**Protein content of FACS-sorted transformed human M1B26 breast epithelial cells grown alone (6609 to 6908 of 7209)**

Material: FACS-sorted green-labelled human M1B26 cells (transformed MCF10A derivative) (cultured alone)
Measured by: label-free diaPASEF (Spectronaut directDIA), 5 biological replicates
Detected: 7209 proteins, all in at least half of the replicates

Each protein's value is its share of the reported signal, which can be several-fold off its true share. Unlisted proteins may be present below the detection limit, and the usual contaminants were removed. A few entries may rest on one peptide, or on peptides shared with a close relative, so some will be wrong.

| rank | gene | protein id | protein name | share (ppm) |
| --- | --- | --- | --- | --- |
| 6609 | SH2D2A | Q9NP31 | SH2 domain-containing protein 2A | 5.2 |
| 6610 | CCP110 | O43303 | Centriolar coiled-coil protein of 110 kDa | 5.1 |
| 6611 | RELB | Q01201 | Transcription factor RelB | 5.1 |
| 6612 | NRP1 | O14786 | Neuropilin-1 | 5.1 |
| 6613 | MAGI3 | Q5TCQ9 | Membrane-associated guanylate kinase, WW and PDZ domain-containing protein 3 | 5.1 |
| 6614 | AMOTL1 | Q8IY63 | Angiomotin-like protein 1 | 5.1 |
| 6615 | MSANTD2 | Q6P1R3 | Myb/SANT-like DNA-binding domain-containing protein 2 | 5.1 |
| 6616 | TMEM69 | Q5SWH9 | Transmembrane protein 69 | 5.1 |
| 6617 | PARD6B | Q9BYG5 | Partitioning defective 6 homolog beta | 5.1 |
| 6618 | PAG1 | Q9NWQ8 | Phosphoprotein associated with glycosphingolipid-enriched microdomains 1 | 5.1 |
| 6619 | ABTB3 | A6QL63 | Ankyrin repeat- and BTB/POZ domain-containing protein 3 | 5.1 |
| 6620 | FAM98C | Q17RN3 | Protein FAM98C | 5.1 |
| 6621 | BICD1 | Q96G01 | Protein bicaudal D homolog 1 | 5.1 |
| 6622 | VHL | P40337 | von Hippel-Lindau disease tumor suppressor | 5.1 |
| 6623 | C19orf53 | Q9UNZ5 | Leydig cell tumor 10 kDa protein homolog | 5.1 |
| 6624 | SREBF2 | Q12772 | Sterol regulatory element-binding protein 2 | 5.1 |
| 6625 | CBX2 | Q14781 | Chromobox protein homolog 2 | 5.1 |
| 6626 | EFEMP1 | Q12805 | EGF-containing fibulin-like extracellular matrix protein 1 | 5.1 |
| 6627 | ZFYVE9 | O95405 | Zinc finger FYVE domain-containing protein 9 | 5.1 |
| 6628 | SLC25A28 | Q96A46 | Mitoferrin-2 | 5.1 |
| 6629 | IFT43 | Q96FT9 | Intraflagellar transport protein 43 homolog | 5.1 |
| 6630 | NR4A3 | Q92570 | Nuclear receptor subfamily 4 group A member 3 | 5.1 |
| 6631 | HMGCR | P04035 | 3-hydroxy-3-methylglutaryl-coenzyme A reductase | 5.1 |
| 6632 | AHDC1 | Q5TGY3 | Transcription factor Gibbin | 5.1 |
| 6633 | ZBTB38 | Q8NAP3 | Zinc finger and BTB domain-containing protein 38 | 5.1 |
| 6634 | MCTP2 | Q6DN12 | Multiple C2 and transmembrane domain-containing protein 2 | 5 |
| 6635 | NFATC2IP | Q8NCF5 | NFATC2-interacting protein | 5 |
| 6636 | AHR | P35869 | Aryl hydrocarbon receptor | 5 |
| 6637 | NDEL1 | Q9GZM8 | Nuclear distribution protein nudE-like 1 | 5 |
| 6638 | SUCO | Q9UBS9 | SUN domain-containing ossification factor | 5 |
| 6639 | KDM4C | Q9H3R0 | Lysine-specific demethylase 4C | 5 |
| 6640 | FAM76A | Q8TAV0 | Protein FAM76A | 5 |
| 6641 | SNX29 | Q8TEQ0 | Sorting nexin-29 | 5 |
| 6642 | ARSA | P15289 | Arylsulfatase A | 5 |
| 6643 | ATP9A | O75110 | Probable phospholipid-transporting ATPase IIA | 5 |
| 6644 | RASSF8 | Q8NHQ8 | Ras association domain-containing protein 8 | 5 |
| 6645 | FEM1B | Q9UK73 | Protein fem-1 homolog B | 5 |
| 6646 | PCDH7 | O60245 | Protocadherin-7 | 5 |
| 6647 | SUPT7L | O94864 | STAGA complex 65 subunit gamma | 5 |
| 6648 | RAD51D | O75771 | DNA repair protein RAD51 homolog 4 | 5 |
| 6649 | ZMAT3 | Q9HA38 | Zinc finger matrin-type protein 3 | 5 |
| 6650 | RHPN2P1/RHPN2 | A8MT19 | Putative rhophilin-2-like protein RHPN2P1 | 5 |
| 6651 | COL16A1 | Q07092 | Collagen alpha-1(XVI) chain | 5 |
| 6652 | DTL | Q9NZJ0 | Denticleless protein homolog | 5 |
| 6653 | RNF170 | Q96K19 | E3 ubiquitin-protein ligase RNF170 | 5 |
| 6654 | GLI3 | P10071 | Transcriptional activator GLI3 | 5 |
| 6655 | GLRX5 | Q86SX6 | Glutaredoxin-related protein 5, mitochondrial | 5 |
| 6656 | GAA | P10253 | Lysosomal alpha-glucosidase | 5 |
| 6657 | MIF4GD | A9UHW6 | MIF4G domain-containing protein | 4.9 |
| 6658 | GLIPR1 | P48060 | Glioma pathogenesis-related protein 1 | 4.9 |
| 6659 | UBE2J1 | Q9Y385 | Ubiquitin-conjugating enzyme E2 J1 | 4.9 |
| 6660 | OGFOD2 | Q6N063 | 2-oxoglutarate and iron-dependent oxygenase domain-containing protein 2 | 4.9 |
| 6661 | RAB44 | Q7Z6P3 | Ras-related protein Rab-44 | 4.9 |
| 6662 | GPATCH11 | Q8N954 | G patch domain-containing protein 11 | 4.9 |
| 6663 | LZTR1 | Q8N653 | Leucine-zipper-like transcriptional regulator 1 | 4.9 |
| 6664 | MLLT6 | P55198 | Protein AF-17 | 4.9 |
| 6665 | PPP1R12C | Q9BZL4 | Protein phosphatase 1 regulatory subunit 12C | 4.9 |
| 6666 | SIRPA | P78324 | Tyrosine-protein phosphatase non-receptor type substrate 1 | 4.9 |
| 6667 | DNAAF2 | Q9NVR5 | Protein kintoun | 4.9 |
| 6668 | TSC1 | Q92574 | Hamartin | 4.9 |
| 6669 | KMT2D | O14686 | Histone-lysine N-methyltransferase 2D | 4.9 |
| 6670 | MT1E | P04732 | Metallothionein-1E | 4.9 |
| 6671 | SERGEF | Q9UGK8 | Secretion-regulating guanine nucleotide exchange factor | 4.9 |
| 6672 | ELAC1 | Q9H777 | Zinc phosphodiesterase ELAC protein 1 | 4.9 |
| 6673 | SULT1E1 | P49888 | Sulfotransferase 1E1 | 4.9 |
| 6674 | PLAUR | Q03405 | Urokinase plasminogen activator surface receptor | 4.9 |
| 6675 | PKNOX1 | P55347 | Homeobox protein PKNOX1 | 4.8 |
| 6676 | LRP10 | Q7Z4F1 | Low-density lipoprotein receptor-related protein 10 | 4.8 |
| 6677 | GPBP1L1 | Q9HC44 | Vasculin-like protein 1 | 4.8 |
| 6678 | SIPA1 | Q96FS4 | Signal-induced proliferation-associated protein 1 | 4.8 |
| 6679 | ASXL2 | Q76L83 | Putative Polycomb group protein ASXL2 | 4.8 |
| 6680 | ARMCX5 | Q6P1M9 | Armadillo repeat-containing X-linked protein 5 | 4.8 |
| 6681 | MMADHC | Q9H3L0 | Cobalamin trafficking protein CblD | 4.8 |
| 6682 | FZR1 | Q9UM11 | Fizzy-related protein homolog | 4.8 |
| 6683 | GAN | Q9H2C0 | Gigaxonin | 4.8 |
| 6684 | PPTC7 | Q8NI37 | Protein phosphatase PTC7 homolog | 4.8 |
| 6685 | MCC | P23508 | Colorectal mutant cancer protein | 4.8 |
| 6686 | MAFK | O60675 | Transcription factor MafK | 4.8 |
| 6687 | TBC1D13 | Q9NVG8 | TBC1 domain family member 13 | 4.8 |
| 6688 | TFAP4 | Q01664 | Transcription factor AP-4 | 4.8 |
| 6689 | ISG20 | Q96AZ6 | Interferon-stimulated gene 20 kDa protein | 4.8 |
| 6690 | C6orf89 | Q6UWU4 | Bombesin receptor-activated protein C6orf89 | 4.8 |
| 6691 | GTF3C6 | Q969F1 | General transcription factor 3C polypeptide 6 | 4.8 |
| 6692 | PPP1R3D | O95685 | Protein phosphatase 1 regulatory subunit 3D | 4.8 |
| 6693 | TFE3 | P19532 | Transcription factor E3 | 4.8 |
| 6694 | USP20 | Q9Y2K6 | Ubiquitin carboxyl-terminal hydrolase 20 | 4.8 |
| 6695 | SYN3 | O14994 | Synapsin-3 | 4.7 |
| 6696 | NAGPA | Q9UK23 | N-acetylglucosamine-1-phosphodiester alpha-N-acetylglucosaminidase | 4.7 |
| 6697 | GALNS | P34059 | N-acetylgalactosamine-6-sulfatase | 4.7 |
| 6698 | PTS | Q03393 | 6-pyruvoyl tetrahydrobiopterin synthase | 4.7 |
| 6699 | GPAM | Q9HCL2 | Glycerol-3-phosphate acyltransferase 1, mitochondrial | 4.7 |
| 6700 | AFTPH | Q6ULP2 | Aftiphilin | 4.7 |
| 6701 | VEZT | Q9HBM0 | Vezatin | 4.7 |
| 6702 | AP5B1 | Q2VPB7 | AP-5 complex subunit beta-1 | 4.7 |
| 6703 | EIF4EBP1 | Q13541 | Eukaryotic translation initiation factor 4E-binding protein 1 | 4.7 |
| 6704 | KIF23 | Q02241 | Kinesin-like protein KIF23 | 4.7 |
| 6705 | EVI5 | O60447 | Ecotropic viral integration site 5 protein homolog | 4.7 |
| 6706 | CYP20A1 | Q6UW02 | Cytochrome P450 20A1 | 4.7 |
| 6707 | SLC5A6 | Q9Y289 | Sodium-dependent multivitamin transporter | 4.7 |
| 6708 | MOB3C | Q70IA8 | MOB kinase activator 3C | 4.7 |
| 6709 | ORC1 | Q13415 | Origin recognition complex subunit 1 | 4.7 |
| 6710 | ABCA2 | Q9BZC7 | ATP-binding cassette sub-family A member 2 | 4.7 |
| 6711 | PAQR5 | Q9NXK6 | Membrane progestin receptor gamma | 4.7 |
| 6712 | GAREM1 | Q9H706 | GRB2-associated and regulator of MAPK protein 1 | 4.7 |
| 6713 | NRCAM | Q92823 | Neuronal cell adhesion molecule | 4.7 |
| 6714 | NOCT | Q9UK39 | Nocturnin | 4.7 |
| 6715 | MTMR12 | Q9C0I1 | Myotubularin-related protein 12 | 4.7 |
| 6716 | DNAJC14 | Q6Y2X3 | DnaJ homolog subfamily C member 14 | 4.7 |
| 6717 | LCMT2 | O60294 | tRNA wybutosine-synthesizing protein 4 | 4.6 |
| 6718 | ZNF629 | Q9UEG4 | Zinc finger protein 629 | 4.6 |
| 6719 | DGKZ | Q13574 | Diacylglycerol kinase zeta | 4.6 |
| 6720 | DHDDS | Q86SQ9 | Dehydrodolichyl diphosphate synthase complex subunit DHDDS | 4.6 |
| 6721 | ZNF574 | Q6ZN55 | Zinc finger protein 574 | 4.6 |
| 6722 | KANSL3 | Q9P2N6 | KAT8 regulatory NSL complex subunit 3 | 4.6 |
| 6723 | ZNF618 | Q5T7W0 | Zinc finger protein 618 | 4.6 |
| 6724 | C1orf52 | Q8N6N3 | UPF0690 protein C1orf52 | 4.6 |
| 6725 | BUB1B | O60566 | Mitotic checkpoint serine/threonine-protein kinase BUB1 beta | 4.6 |
| 6726 | EXPH5 | Q8NEV8 | Exophilin-5 | 4.6 |
| 6727 | C15orf61 | A6NNL5 | Uncharacterized protein C15orf61 | 4.6 |
| 6728 | PHF20L1 | A8MW92 | PHD finger protein 20-like protein 1 | 4.6 |
| 6729 | FKRP | Q9H9S5 | Ribitol 5-phosphate transferase FKRP | 4.6 |
| 6730 | TWSG1 | Q9GZX9 | Twisted gastrulation protein homolog 1 | 4.6 |
| 6731 | RASA3 | Q14644 | Ras GTPase-activating protein 3 | 4.6 |
| 6732 | TRAF3IP1 | Q8TDR0 | TRAF3-interacting protein 1 | 4.6 |
| 6733 | TNFAIP3 | P21580 | Tumor necrosis factor alpha-induced protein 3 | 4.6 |
| 6734 | RB1CC1 | Q8TDY2 | RB1-inducible coiled-coil protein 1 | 4.5 |
| 6735 | CEP131 | Q9UPN4 | Centrosomal protein of 131 kDa | 4.5 |
| 6736 | RAB8B | Q92930 | Ras-related protein Rab-8B | 4.5 |
| 6737 | CINP | Q9BW66 | Cyclin-dependent kinase 2-interacting protein | 4.5 |
| 6738 | SAMD4B | Q5PRF9 | Protein Smaug homolog 2 | 4.5 |
| 6739 | FIG4 | Q92562 | Polyphosphoinositide phosphatase | 4.5 |
| 6740 | UBR3 | Q6ZT12 | E3 ubiquitin-protein ligase UBR3 | 4.5 |
| 6741 | HPS5 | Q9UPZ3 | BLOC-2 complex member HPS5 | 4.5 |
| 6742 | CENPA | P49450 | Histone H3-like centromeric protein A | 4.5 |
| 6743 | PARD6G | Q9BYG4 | Partitioning defective 6 homolog gamma | 4.5 |
| 6744 | MIGA1 | Q8NAN2 | Mitoguardin 1 | 4.5 |
| 6745 | CCM2 | Q9BSQ5 | Cerebral cavernous malformations 2 protein | 4.5 |
| 6746 | GALNT14 | Q96FL9 | Polypeptide N-acetylgalactosaminyltransferase 14 | 4.5 |
| 6747 | INO80B | Q9C086 | INO80 complex subunit B | 4.5 |
| 6748 | TRAM2 | Q15035 | Translocating chain-associated membrane protein 2 | 4.5 |
| 6749 | CELSR1 | Q9NYQ6 | Cadherin EGF LAG seven-pass G-type receptor 1 | 4.5 |
| 6750 | SLC17A5 | Q9NRA2 | Sialin | 4.5 |
| 6751 | VPS37B | Q9H9H4 | Vacuolar protein sorting-associated protein 37B | 4.5 |
| 6752 | SMTN | P53814 | Smoothelin | 4.5 |
| 6753 | LEPROT | O15243 | Leptin receptor gene-related protein | 4.5 |
| 6754 | TMBIM6 | P55061 | Bax inhibitor 1 | 4.5 |
| 6755 | SLC9A7 | Q96T83 | Sodium/hydrogen exchanger 7 | 4.5 |
| 6756 | ZNF106 | Q9H2Y7 | Zinc finger protein 106 | 4.5 |
| 6757 | PEAK1 | Q9H792 | Inactive tyrosine-protein kinase PEAK1 | 4.5 |
| 6758 | DES | P17661 | Desmin | 4.5 |
| 6759 | SMPD1 | P17405 | Sphingomyelin phosphodiesterase | 4.5 |
| 6760 | ZNF462 | Q96JM2 | Zinc finger protein 462 | 4.4 |
| 6761 | BTN2A1 | Q7KYR7 | Butyrophilin subfamily 2 member A1 | 4.4 |
| 6762 | CACUL1 | Q86Y37 | CDK2-associated and cullin domain-containing protein 1 | 4.4 |
| 6763 | PHF12 | Q96QT6 | PHD finger protein 12 | 4.4 |
| 6764 | LIN37 | Q96GY3 | Protein lin-37 homolog | 4.4 |
| 6765 | ENTPD5 | O75356 | Nucleoside diphosphate phosphatase ENTPD5 | 4.4 |
| 6766 | HAUS7 | Q99871 | HAUS augmin-like complex subunit 7 | 4.4 |
| 6767 | KMT2B | Q9UMN6 | Histone-lysine N-methyltransferase 2B | 4.4 |
| 6768 | ARHGEF28 | Q8N1W1 | Rho guanine nucleotide exchange factor 28 | 4.4 |
| 6769 | PUSL1 | Q8N0Z8 | tRNA pseudouridine synthase-like 1 | 4.4 |
| 6770 | NEU3 | Q9UQ49 | Sialidase-3 | 4.3 |
| 6771 | DCUN1D3 | Q8IWE4 | DCN1-like protein 3 | 4.3 |
| 6772 | PBX1 | P40424 | Pre-B-cell leukemia transcription factor 1 | 4.3 |
| 6773 | CHTF18 | Q8WVB6 | Chromosome transmission fidelity protein 18 homolog | 4.3 |
| 6774 | LRRC42 | Q9Y546 | Leucine-rich repeat-containing protein 42 | 4.3 |
| 6775 | WDR73 | Q6P4I2 | Integrator complex assembly factor WDR73 | 4.3 |
| 6776 | GSE1 | Q14687 | Genetic suppressor element 1 | 4.3 |
| 6777 | MANSC1 | Q9H8J5 | MANSC domain-containing protein 1 | 4.3 |
| 6778 | COMMD8 | Q9NX08 | COMM domain-containing protein 8 | 4.3 |
| 6779 | NEMP2 | A6NFY4 | Nuclear envelope integral membrane protein 2 | 4.3 |
| 6780 | MBNL2 | Q5VZF2 | Muscleblind-like protein 2 | 4.3 |
| 6781 | DYNC2I2 | Q96EX3 | Cytoplasmic dynein 2 intermediate chain 2 | 4.2 |
| 6782 | CWF19L2 | Q2TBE0 | CWF19-like protein 2 | 4.2 |
| 6783 | FOS | P01100 | Protein c-Fos | 4.2 |
| 6784 | SP110 | Q9HB58 | Sp110 nuclear body protein | 4.2 |
| 6785 | CUL9 | Q8IWT3 | Cullin-9 | 4.2 |
| 6786 | TPRN | Q4KMQ1 | Taperin | 4.2 |
| 6787 | TOPBP1 | Q92547 | DNA topoisomerase 2-binding protein 1 | 4.2 |
| 6788 | PIBF1 | Q8WXW3 | Progesterone-induced-blocking factor 1 | 4.2 |
| 6789 | LRCH4 | O75427 | Leucine-rich repeat and calponin homology domain-containing protein 4 | 4.2 |
| 6790 | PRXL2B | Q8TBF2 | Prostamide/prostaglandin F synthase | 4.2 |
| 6791 | ATF7 | P17544 | Cyclic AMP-dependent transcription factor ATF-7 | 4.2 |
| 6792 | RABL2A/RABL2B | Q9UBK7 | Rab-like protein 2A | 4.2 |
| 6793 | DHX32 | Q7L7V1 | Putative pre-mRNA-splicing factor ATP-dependent RNA helicase DHX32 | 4.2 |
| 6794 | PIP5K1C | O60331 | Phosphatidylinositol 4-phosphate 5-kinase type-1 gamma | 4.2 |
| 6795 | SAMD8 | Q96LT4 | Sphingomyelin synthase-related protein 1 | 4.2 |
| 6796 | MGAM | O43451 | Maltase-glucoamylase | 4.2 |
| 6797 | POMGNT2 | Q8NAT1 | Protein O-linked-mannose beta-1,4-N-acetylglucosaminyltransferase 2 | 4.2 |
| 6798 | ARHGEF40 | Q8TER5 | Rho guanine nucleotide exchange factor 40 | 4.2 |
| 6799 | LIPT1 | Q9Y234 | Lipoyl amidotransferase LIPT1, mitochondrial | 4.2 |
| 6800 | ETV3 | P41162 | ETS translocation variant 3 | 4.2 |
| 6801 | SMIM12 | Q96EX1 | Small integral membrane protein 12 | 4.1 |
| 6802 | TENM3 | Q9P273 | Teneurin-3 | 4.1 |
| 6803 | GATAD1 | Q8WUU5 | GATA zinc finger domain-containing protein 1 | 4.1 |
| 6804 | NCAPD3 | P42695 | Condensin-2 complex subunit D3 | 4.1 |
| 6805 | ASPM | Q8IZT6 | Abnormal spindle-like microcephaly-associated protein | 4.1 |
| 6806 | MT-ATP8 | P03928 | ATP synthase F(0) complex subunit 8 | 4.1 |
| 6807 | DEPDC5 | O75140 | GATOR1 complex protein DEPDC5 | 4.1 |
| 6808 | KLF13 | Q9Y2Y9 | Krueppel-like factor 13 | 4.1 |
| 6809 | ZBTB44 | Q8NCP5 | Zinc finger and BTB domain-containing protein 44 | 4.1 |
| 6810 | RMDN2 | Q96LZ7 | Regulator of microtubule dynamics protein 2 | 4.1 |
| 6811 | TMEM164 | Q5U3C3 | Transmembrane protein 164 | 4.1 |
| 6812 | PABIR1 | Q96E09 | PPP2R1A-PPP2R2A-interacting phosphatase regulator 1 | 4.1 |
| 6813 | GON4L | Q3T8J9 | GON-4-like protein | 4.1 |
| 6814 | PIGM | Q9H3S5 | GPI alpha-1,4-mannosyltransferase I, catalytic subunit | 4.1 |
| 6815 | TNK1 | Q13470 | Non-receptor tyrosine-protein kinase TNK1 | 4.1 |
| 6816 | SNAP47 | Q5SQN1 | Synaptosomal-associated protein 47 | 4.1 |
| 6817 | ACVR1 | Q04771 | Activin receptor type-1 | 4.1 |
| 6818 | MBTPS2 | O43462 | Membrane-bound transcription factor site-2 protease | 4.1 |
| 6819 | RPGR | Q92834 | X-linked retinitis pigmentosa GTPase regulator | 4.1 |
| 6820 | TBC1D20 | Q96BZ9 | TBC1 domain family member 20 | 4.1 |
| 6821 | HLA-F | P30511 | HLA class I histocompatibility antigen, alpha chain F | 4.1 |
| 6822 | CXXC1 | Q9P0U4 | CXXC-type zinc finger protein 1 | 4.1 |
| 6823 | HCFC2 | Q9Y5Z7 | Host cell factor 2 | 4.1 |
| 6824 | CCNL1 | Q9UK58 | Cyclin-L1 | 4.1 |
| 6825 | APPBP2 | Q92624 | Amyloid protein-binding protein 2 | 4.1 |
| 6826 | PYROXD1 | Q8WU10 | Pyridine nucleotide-disulfide oxidoreductase domain-containing protein 1 | 4.1 |
| 6827 | TBC1D22B | Q9NU19 | TBC1 domain family member 22B | 4 |
| 6828 | PDE7A | Q13946 | High affinity 3',5'-cyclic-AMP phosphodiesterase 7A | 4 |
| 6829 | BBS7 | Q8IWZ6 | BBSome complex member BBS7 | 4 |
| 6830 | PXMP4 | Q9Y6I8 | Peroxisomal membrane protein 4 | 4 |
| 6831 | CYP4F11 | Q9HBI6 | Cytochrome P450 4F11 | 4 |
| 6832 | KIF20B | Q96Q89 | Kinesin-like protein KIF20B | 4 |
| 6833 | MTRF1L | Q9UGC7 | Peptide chain release factor 1-like, mitochondrial | 4 |
| 6834 | LOX | P28300 | Protein-lysine 6-oxidase | 4 |
| 6835 | SECISBP2 | Q96T21 | Selenocysteine insertion sequence-binding protein 2 | 4 |
| 6836 | SREBF1 | P36956 | Sterol regulatory element-binding protein 1 | 4 |
| 6837 | BLM | P54132 | RecQ-like DNA helicase BLM | 4 |
| 6838 | RCBTB1 | Q8NDN9 | RCC1 and BTB domain-containing protein 1 | 4 |
| 6839 | ZFAND5 | O76080 | AN1-type zinc finger protein 5 | 4 |
| 6840 | EPHB2 | P29323 | Ephrin type-B receptor 2 | 4 |
| 6841 | PHF21A | Q96BD5 | PHD finger protein 21A | 4 |
| 6842 | AEBP2 | Q6ZN18 | Zinc finger protein AEBP2 | 3.9 |
| 6843 | JAK1 | P23458 | Tyrosine-protein kinase JAK1 | 3.9 |
| 6844 | RELL1 | Q8IUW5 | RELT-like protein 1 | 3.9 |
| 6845 | GPSM1 | Q86YR5 | G-protein-signaling modulator 1 | 3.9 |
| 6846 | SECTM1 | Q8WVN6 | Secreted and transmembrane protein 1 | 3.9 |
| 6847 | ATP13A3 | Q9H7F0 | Polyamine-transporting ATPase 13A3 | 3.9 |
| 6848 | CDC42EP3 | Q9UKI2 | Cdc42 effector protein 3 | 3.9 |
| 6849 | TCF3 | P15923 | Transcription factor E2-alpha | 3.9 |
| 6850 | RNF135 | Q8IUD6 | E3 ubiquitin-protein ligase RNF135 | 3.9 |
| 6851 | PEDS1 | A5PLL7 | Plasmanylethanolamine desaturase 1 | 3.9 |
| 6852 | MIER2 | Q8N344 | Mesoderm induction early response protein 2 | 3.9 |
| 6853 | ALS2CL | Q60I27 | ALS2 C-terminal-like protein | 3.9 |
| 6854 | MT1F | P04733 | Metallothionein-1F | 3.9 |
| 6855 | NCOA7 | Q8NI08 | Nuclear receptor coactivator 7 | 3.9 |
| 6856 | CEP120 | Q8N960 | Centrosomal protein of 120 kDa | 3.9 |
| 6857 | CDKN1A | P38936 | Cyclin-dependent kinase inhibitor 1 | 3.9 |
| 6858 | ARNT | P27540 | Aryl hydrocarbon receptor nuclear translocator | 3.9 |
| 6859 | MCRIP2 | Q9BUT9 | MAPK regulated corepressor interacting protein 2 | 3.9 |
| 6860 | SYK | P43405 | Tyrosine-protein kinase SYK | 3.9 |
| 6861 | BRMS1 | Q9HCU9 | Breast cancer metastasis-suppressor 1 | 3.9 |
| 6862 | NEO1 | Q92859 | Neogenin | 3.9 |
| 6863 | HMCN2 | Q8NDA2 | Hemicentin-2 | 3.9 |
| 6864 | TTF1 | Q15361 | Transcription termination factor 1 | 3.9 |
| 6865 | NGEF | Q8N5V2 | Ephexin-1 | 3.9 |
| 6866 | TRAF3 | Q13114 | TNF receptor-associated factor 3 | 3.9 |
| 6867 | DNAJC30 | Q96LL9 | DnaJ homolog subfamily C member 30, mitochondrial | 3.9 |
| 6868 | GBA2 | Q9HCG7 | Non-lysosomal glucosylceramidase | 3.9 |
| 6869 | DDX60 | Q8IY21 | Probable ATP-dependent RNA helicase DDX60 | 3.9 |
| 6870 | IGFBP6 | P24592 | Insulin-like growth factor-binding protein 6 | 3.9 |
| 6871 | FBXO6 | Q9NRD1 | F-box only protein 6 | 3.9 |
| 6872 | ZFY/ZFX | P08048 | Zinc finger Y-chromosomal protein | 3.9 |
| 6873 | IFT140 | Q96RY7 | Intraflagellar transport protein 140 homolog | 3.9 |
| 6874 | MARVELD3 | Q96A59 | MARVEL domain-containing protein 3 | 3.9 |
| 6875 | ANKIB1 | Q9P2G1 | Ankyrin repeat and IBR domain-containing protein 1 | 3.9 |
| 6876 | ZNF672 | Q499Z4 | Zinc finger protein 672 | 3.9 |
| 6877 | ATAD2B | Q9ULI0 | ATPase family AAA domain-containing protein 2B | 3.8 |
| 6878 | OBSL1 | O75147 | Obscurin-like protein 1 | 3.8 |
| 6879 | AMBRA1 | Q9C0C7 | Activating molecule in BECN1-regulated autophagy protein 1 | 3.8 |
| 6880 | RAB30 | Q15771 | Ras-related protein Rab-30 | 3.8 |
| 6881 | RMI1 | Q9H9A7 | RecQ-mediated genome instability protein 1 | 3.8 |
| 6882 | VPS13B | Q7Z7G8 | Intermembrane lipid transfer protein VPS13B | 3.8 |
| 6883 | P2RX4 | Q99571 | P2X purinoceptor 4 | 3.8 |
| 6884 | RERG | Q96A58 | Ras-related and estrogen-regulated growth inhibitor | 3.8 |
| 6885 | YEATS2 | Q9ULM3 | YEATS domain-containing protein 2 | 3.8 |
| 6886 | NEB | P20929 | Nebulin | 3.8 |
| 6887 | GPATCH2 | Q9NW75 | G patch domain-containing protein 2 | 3.8 |
| 6888 | FAM120C | Q9NX05 | Constitutive coactivator of PPAR-gamma-like protein 2 | 3.8 |
| 6889 | CDK5RAP2 | Q96SN8 | CDK5 regulatory subunit-associated protein 2 | 3.8 |
| 6890 | ROBO1 | Q9Y6N7 | Roundabout homolog 1 | 3.8 |
| 6891 | UBE3B | Q7Z3V4 | Ubiquitin-protein ligase E3B | 3.7 |
| 6892 | TBC1D14 | Q9P2M4 | TBC1 domain family member 14 | 3.7 |
| 6893 | AKTIP | Q9H8T0 | AKT-interacting protein | 3.7 |
| 6894 | TMEM132A | Q24JP5 | Transmembrane protein 132A | 3.7 |
| 6895 | KLHL29 | Q96CT2 | Kelch-like protein 29 | 3.7 |
| 6896 | BMI1 | P35226 | Polycomb complex protein BMI-1 | 3.7 |
| 6897 | CDCA2 | Q69YH5 | Cell division cycle-associated protein 2 | 3.7 |
| 6898 | NOMO1 | Q15155 | BOS complex subunit NOMO1 | 3.7 |
| 6899 | SESN2 | P58004 | Sestrin-2 | 3.7 |
| 6900 | LIN54 | Q6MZP7 | Protein lin-54 homolog | 3.7 |
| 6901 | PEX26 | Q7Z412 | Peroxisome assembly protein 26 | 3.7 |
| 6902 | GPSM2 | P81274 | G-protein-signaling modulator 2 | 3.7 |
| 6903 | NFATC3 | Q12968 | Nuclear factor of activated T-cells, cytoplasmic 3 | 3.7 |
| 6904 | BLOC1S5 | Q8TDH9 | Biogenesis of lysosome-related organelles complex 1 subunit 5 | 3.7 |
| 6905 | RGS12 | O14924 | Regulator of G-protein signaling 12 | 3.7 |
| 6906 | IFIH1 | Q9BYX4 | Interferon-induced helicase C domain-containing protein 1 | 3.7 |
| 6907 | COP1 | Q8NHY2 | E3 ubiquitin-protein ligase COP1 | 3.7 |
| 6908 | ARVCF | O00192 | Splicing regulator ARVCF | 3.6 |